**dnaE (DNA polymerase III subunit alpha) in Escherichia coli**

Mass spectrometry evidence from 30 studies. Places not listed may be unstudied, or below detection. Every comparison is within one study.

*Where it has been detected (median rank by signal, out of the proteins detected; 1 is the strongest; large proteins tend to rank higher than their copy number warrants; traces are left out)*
- cultured cells (Escherichia coli with Escherichia virus T7) [#650 of 2700 (1 study)]
- cultured cells (Escherichia coli with Piromyces finnis) [#810 of 1600 (1 study)]
- cultured cells [#1000 of 2100 (25 studies, middle half 780 to 1300)]
- biofilm [#1800 of 2600 (1 study)]

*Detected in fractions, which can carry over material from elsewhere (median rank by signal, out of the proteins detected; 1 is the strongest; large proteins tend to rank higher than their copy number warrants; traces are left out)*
- cultured cells, membrane vesicles, gradient fraction 8 [#290 of 2000 (1 study)]
- cultured cells, membrane vesicles [#260 of 1500 (1 study)]
- cultured cells, membrane vesicles, gradient fraction 10 [#240 of 1100 (1 study)]
- cultured cells, membrane vesicles, gradient fraction 7 [#380 of 2000 (1 study)]
- cultured cells, membrane vesicles, gradient fraction 11 [#400 of 1900 (1 study)]
- cultured cells, membranes [#440 of 2000 (1 study)]
- cultured cells, membrane vesicles, gradient fraction 6 [#490 of 2000 (1 study)]
- cultured cells, membrane vesicles, gradient fraction 5 [#580 of 2000 (1 study)]

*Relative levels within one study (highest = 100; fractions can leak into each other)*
- fractions of cultured cells: membrane vesicles, gradient fraction 8 100, membrane vesicles 95, membrane vesicles, gradient fraction 10 75, membrane vesicles, gradient fraction 7 74, down to membrane vesicles, gradient fraction 5 51

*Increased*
- Escherichia coli K-12 cells growing in LB; 90 min outgrowth vs stationary phase (0 min): 5.2× (n=2)
- Escherichia coli K-12 MG1655 cultures; 5x rnpA49 amplification vs rnpA49 parent, both at 40 C: 1.4× (n=2)

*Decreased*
- OOPS interphase (protein-RNA adducts) from UV-cross-linked Escherichia coli K-12 DH5α cells grown in M9LB medium; early stationary phase vs exponential phase: 1.3× (n=3)